# EIF4B1 (Eukaryotic translation initiation factor 4B1) in Arabidopsis thaliana

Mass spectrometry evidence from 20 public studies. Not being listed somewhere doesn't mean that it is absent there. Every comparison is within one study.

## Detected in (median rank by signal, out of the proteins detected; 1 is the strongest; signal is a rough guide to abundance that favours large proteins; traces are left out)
- leaf epidermis (Arabidopsis thaliana with Fusarium graminearum) | no. 1200 of 3600 (1 study)
- leaf epidermis | no. 1400 of 3700 (1 study)
- cell suspension culture | no. 1700 of 4800 (1 study)
- seedling | no. 2000 of 5800 (7 studies, 1400 to 3900)
- dry seed | no. 1600 of 2800 (1 study)
- cultured cells | no. 2200 of 5100 (2 studies, 2000 to 2400)
- whole plant | no. 3300 of 8500 (2 studies, 2300 to 4400)
- seed | no. 3700 of 7800 (1 study)

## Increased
- leaves of 28-day-old Arabidopsis thaliana plants | pNHP1 line vs wild type | quantified only in pNHP1 (n=3)
- seedlings of Arabidopsis thaliana Col-0 | 150 mM NaCl for 2 days vs untreated, in Col-0 | 2.6x (n=3)

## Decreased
- Arabidopsis thaliana suspension cell cultures | phosphite vs phosphate-starved | 1.8x (n=4)
- seeds of Arabidopsis thaliana accession Col-0 | imbibed (48 h) vs freshly harvested seeds, polysomal fraction | 5.6x (n=3)
- whole seedlings of Arabidopsis thaliana Col-0 grown 3 days in the dark | 72 h white light vs 0 h (etiolated) | 1.7x (n=3)
- whole seedlings of Arabidopsis thaliana Col-0 grown 3 days in the dark | 96 h white light vs 0 h (etiolated) | 1.7x (n=3)
- Arabidopsis thaliana Col-0 plants | nitrogen starvation vs control with nitrogen | 6.9x (n=4)
- Arabidopsis thaliana plants | nitrogen starvation vs control with nitrogen, in atg5 knockout | 3.4x (n=4)
- Arabidopsis thaliana plants | carbon starvation vs control with carbon, in atg7 knockout | 2.8x (n=4)
- Arabidopsis thaliana plants | nitrogen starvation vs control with nitrogen, in atg7 knockout | 3.4x (n=4)
- Arabidopsis thaliana plants | nitrogen starvation vs control with nitrogen, in atg8 nine-gene mutant | 2.7x (n=4)

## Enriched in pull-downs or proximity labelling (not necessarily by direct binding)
- anti-GFP pull-downs from Arabidopsis thaliana seedlings | GFP-AGO1 pull-down vs Col-0 (no GFP) control pull-down, both after 1 h at 37°C | quantified only in GFP-AGO1 bait (n=4)
- streptavidin pull-downs from 10-day-old Arabidopsis thaliana seedlings | PININ-TurboID vs TurboID-YFP control | 3.8x (n=3)